## Urokinase-type plasminogen activator (Plau), Mus musculus [P06869]

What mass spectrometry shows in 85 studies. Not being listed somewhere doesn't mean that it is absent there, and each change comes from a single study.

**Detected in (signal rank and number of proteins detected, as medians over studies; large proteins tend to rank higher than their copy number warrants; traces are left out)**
- blood myeloid cells | #110 of 6000 (1 study)
- seminal vesicle fluid | #44 of 530 (2 studies, 29 to 60)
- urine | #48 of 580 (7 studies, 18 to 200)
- kidney medullary cells | #1000 of 4200 (1 study)
- immortalized bone marrow-derived macrophages | #1100 of 4800 (2 studies, 670 to 1600)
- prostate | #1300 of 3100 (2 studies, 1100 to 1500)
- small cell lung cancer cells | #2200 of 5700 (1 study)
- bone marrow neutrophils | #1900 of 4000 (3 studies, 1500 to 2300)
- podocytes | #2600 of 7400 (1 study)
- primary myoblasts | #2100 of 4100 (1 study)
- glomerulus | #3000 of 7400 (2 studies, 1800 to 4100)
- macrophages | #2600 of 5500 (2 studies, 1600 to 3500)
- LLC cells | #2700 of 5500 (1 study)
- lung neutrophils | #2400 of 4200 (1 study)
- tenocytes | #3000 of 6200 (1 study)
- bone marrow-derived macrophages | #3000 of 6300 (3 studies, 680 to 5100)
- BV-2 cells | #3200 of 7100 (2 studies, 2900 to 3600)
- synovial fluid cells | #2200 of 3100 (1 study)
- embryonic fibroblasts | #3400 of 7700 (6 studies, 2100 to 6300)
- pancreatic cancer organoids | #2900 of 5100 (1 study)
- cultured microglia | #3900 of 7000 (1 study)
- kidney | #4000 of 6300 (10 studies, middle half 3300 to 4400)
- ovary | #4600 of 7900 (1 study)
- lung | #4900 of 8000 (4 studies, 4300 to 6100)

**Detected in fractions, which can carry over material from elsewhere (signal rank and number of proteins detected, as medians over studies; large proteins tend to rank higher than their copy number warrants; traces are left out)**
- keratinocytes, culture medium | #1 of 330 (1 study)
- brain endothelial cells, extracellular vesicles | #21 of 4900 (1 study)
- brain endothelial cells, culture medium | #16 of 2000 (1 study)
- prostate organoids, culture medium | #27 of 310 (1 study)
- RAW264.7 cells, culture medium | #45 of 680 (1 study)
- dermal microvascular endothelial cells, extracellular vesicles | #270 of 3300 (1 study)
- K7M2 cells, extracellular vesicles | #130 of 700 (1 study)
- bone marrow-derived macrophages, phagosomes | #270 of 2100 (1 study)
- bone marrow-derived macrophages, culture medium | #320 of 1200 (1 study)
- RAW264.7 cells, phagosomes | #540 of 2800 (1 study)
- gonadal white adipocytes, culture medium | #1800 of 6900 (1 study)

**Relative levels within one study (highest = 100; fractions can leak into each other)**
- BV-2 cells 100, cultured microglia 45
- fractions of 4T1 cells: small extracellular vesicles 100, 2800 g pellet 38, motile vesicles 36, large extracellular vesicles 19, down to blebbisomes 8

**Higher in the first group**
- cytoplasmic fraction of bone marrow cells from INR leukemic mice co-cultured with bone marrow endothelial cells | Compound 27 Elovl1 inhibitor (5 days) vs vehicle | 3-fold (n=3)
- membrane fraction of bone marrow cells from INR leukemic mice co-cultured with bone marrow endothelial cells | Compound 27 Elovl1 inhibitor (7 days) vs vehicle | 2.1-fold (n=3)
- C2C12 mouse myotubes | T-cadherin siRNA vs control siRNA | 1.5-fold (n=4)
- conditioned serum-free medium of differentiated C2C12 myotubes | insulin (10 nM, 6 h) vs untreated | 1.7-fold (n=5)
- mouse EPP2 pancreatic cancer cells with doxycycline-induced Cas9 | Elp3 knockout vs control, both DMSO | 1.5-fold (n=5)
- mouse EPP2 pancreatic cancer cells with doxycycline-induced Cas9 | 50 nM rapamycin (40 h) vs DMSO in control cells | 2.4-fold (n=5)
- mouse EPP2 pancreatic cancer cells with doxycycline-induced Cas9 | 50 nM rapamycin (40 h) vs DMSO in Ctu1 knockout cells | 1.8-fold (n=5)
- mouse EPP2 pancreatic cancer cells with doxycycline-induced Cas9 | 50 nM rapamycin (40 h) vs DMSO in Elp3 knockout cells | 1.7-fold (n=5)
- RNA-crosslinked protein interface fraction (OOPS) of mouse iKras pancreatic ductal adenocarcinoma cells | Kras G12D induction (doxycycline 24 h) vs uninduced | 3.2-fold (n=6)
- mouse iKras pancreatic ductal adenocarcinoma cells | Kras G12D induction (doxycycline 24 h) vs uninduced | 2.1-fold (n=2)
- immortalized adult-derived mouse microglial (IMG) cells | Kdm5b knockout pool vs wild type | 1.8-fold (n=3)
- immortalized bone-marrow-derived macrophages from mice | extracellular lipid IVa vs extracellular Kdo2-lipid A (1 ng/mL, 24 h) | 2.4-fold (n=3)
- kidney of male mice | ischemia-reperfusion injury vs sham, both on control diet | 3-fold (n=3)
- kidney of male mice | ischemia-reperfusion injury vs sham, both on methionine-deprived diet | 1.5-fold (n=3)
- mouse embryonic fibroblast (MEF) cells | osmotic stress (sucrose 450 mosm/L, 24 h) vs control medium, both mock transfected | quantified only in mock osmotic (n=5)
- mouse embryonic fibroblast (MEF) cells | osmotic stress (sucrose 450 mosm/L, 24 h) vs control medium, both Bpgm knockdown | quantified only in siBPGM osmotic (n=5)
- MutuDC dendritic cell line from mouse | bafilomycin A1 vs mock | quantified only in BafA1 (n=3)
- phagosomes isolated from RAW264.7 mouse macrophages | IFN-γ activation vs resting | 3.6-fold (n=3)
- back skin of adult mice | imiquimod with vehicle gel vs vehicle gel only | 3.4-fold (n=6)
- sperm from the cauda epididymis of 8-week-old male mice | Tmem232 knockout vs wild type | 5.2-fold (n=3)

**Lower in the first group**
- secreted proteins in concentrated culture supernatant of mouse 9091 pancreatic cancer cells | trametinib plus nintedanib (3 days) vs untreated | 3.5-fold (n=3)
- conditioned medium (secretome) of cultured c-Rel knockout mouse bone marrow-derived macrophages | M1 polarisation vs M0, c-Rel knockout macrophages | 4.3-fold (n=4)
- mouse embryonic fibroblasts and early iPSC colonies during reprogramming with Yamanaka factors | day 3 vs day 0 of reprogramming, wild-type | 6-fold (n=3)
- mouse embryonic fibroblasts and early iPSC colonies during reprogramming with Yamanaka factors | day 3 vs day 0 of reprogramming, CYLD-deficient | 5.4-fold (n=3)
- mouse embryonic fibroblasts with wild-type eIF2α (S/S) | 200 nM halofuginone (5 h) vs untreated, in eIF2α S/S cells | 1.4-fold (n=2)
- medium conditioned for 24 h by gonadal white adipose tissue adipocytes from high-fat-diet-fed mice | medium from Atg7 knockout adipocytes vs medium from wild type adipocytes, both on high-fat diet | 3.5-fold (n=4)
- immortalised bone marrow-derived macrophages (iBMDM) from mice, control sgRNA | LPS (12 h) vs untreated | 1.6-fold (n=4)
- immortalized bone-marrow-derived macrophages from mice | Pam3CSK4 (100 ng/mL, 6 h) vs untreated | 3.9-fold (n=3)
- immortalized bone-marrow-derived macrophages from mice | extracellular Kdo2-lipid A (1 ng/mL, 24 h) vs untreated | 4-fold (n=3)
- immortalized bone-marrow-derived macrophages from mice | transfected Kdo2-lipid A (1 ng/mL, 24 h) vs untreated | 2.7-fold (n=3)
- immortalized bone-marrow-derived macrophages from mice | Pam3CSK4 priming then transfected Kdo2-lipid A vs untreated | 5.9-fold (n=3)
- immortalized bone-marrow-derived macrophages from mice | Pam3CSK4 priming then transfected lipid IVa vs untreated | 4.7-fold (n=3)
- extracellular vesicles from J774 mouse macrophage cultures | Coxiella burnetii infection vs uninfected | 1.9-fold
- kidney of C57BL/6J mice | 4 weeks vs 1 week of age | 1.6-fold (n=10)
- mouse kidney medullary (KM) cells | ethanol vs untreated, in wild-type cells | 3.1-fold (n=3)
- mouse kidney medullary (KM) cells | ethanol vs untreated, in Bbs4 knockout cells | 2.1-fold (n=3)
- mouse macrophages in culture | Neisseria OMVs (50 µg/mL, 24 h) vs PBS | 11-fold (n=3)
- extracellular vesicles from mouse macrophage cultures | Ba-EVs (periodontitis model) vs control EVs | 3.1-fold (n=3)
- macrophages differentiated in culture from mouse Hoxb8 progenitors with M-CSF | LPS (100 ng/ml, 24 h) vs untrained | 2-fold (n=4)
- macrophages differentiated in culture from mouse Hoxb8 progenitors with M-CSF | poly(I:C) (10 µg/ml, 24 h) vs untrained | 1.7-fold (n=4)
- cultured primary mouse mast cells | IgE, IL-4 and IL-33 vs untreated | 1.7-fold (n=4)
- allograft tumors of mouse melanoma cells grown in C57BL/6 mice | Ndufs4 knockout vs non-targeting control | 1.3-fold (n=4)
- primary myoblasts isolated from mouse gastrocnemius muscle and expanded in culture | ERK inhibitor (24 h) vs DMSO | 4.7-fold (n=3)
- serum-free culture medium (secretome) of mouse RAW264.7 macrophages | repeated LPS stimulation (LPS-tolerant) vs single LPS stimulation | 42-fold (n=4)
- RAW264.7-Dox-Cas9 mouse macrophage cells with Cas9 induced by doxycycline | Psmb7 knockout vs ROSA control knockout, untreated | 1.9-fold (n=3)
- RAW264.7-Dox-Cas9 mouse macrophage cells with Cas9 induced by doxycycline | Psmb7 knockout vs ROSA control knockout, both stimulated with LPS | 2.1-fold (n=3)
- back skin of adult mice | cligosiban vs vehicle gel, both with imiquimod | 1.6-fold (n=6)
- back skin of adult mice | anti-IL-17RA antibody vs vehicle gel, both with imiquimod | 1.6-fold (n=6)
- 24 h urine collections from adult LRP2(fl/fl);apoE-Cre mice | proximal tubule megalin deletion vs Cre-negative control, before cardiac arrest and CPR | 3.2-fold (n=2)

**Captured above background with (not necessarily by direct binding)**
- phagosome lumen proximity-labeling pull-downs from immortalized mouse bone marrow-derived macrophages | HRP-coated E. coli phagosome labeling vs unlabeled E. coli control | quantified only in HRP E. coli (n=3)

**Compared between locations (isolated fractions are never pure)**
- extracellular vesicles from mouse 4T1 breast cancer cells | MoVes vs small EVs | 2.5-fold lower (n=3)
- extracellular vesicles from mouse 4T1 breast cancer cells | MoVes vs large EVs | 1.7-fold higher (n=3)
- Mus musculus nuclear extract | kidney vs liver, ZT4 | quantified only in Kidney ZT4 (n=3)
- Mus musculus nuclear extract | kidney vs liver, ZT7 | quantified only in Kidney ZT7 (n=3)
- Mus musculus nuclear extract | kidney vs liver, ZT10 | quantified only in Kidney ZT10 (n=3)
- Mus musculus nuclear extract | lung vs liver, ZT7 | quantified only in Lung ZT7 (n=3)
- Mus musculus nuclear extract | lung vs liver, ZT10 | quantified only in Lung ZT10 (n=3)